CRKL – CRK like proto-oncogene, adaptor protein, Felis catus

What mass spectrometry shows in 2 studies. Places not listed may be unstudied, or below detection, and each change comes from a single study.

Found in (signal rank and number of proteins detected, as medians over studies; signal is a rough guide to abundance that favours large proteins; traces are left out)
  skeletal muscle  rank 530 of 2100 (1 study)
  connective tissue  rank 900 of 1800 (1 study)
  oocytes  rank 1900 of 3200 (1 study)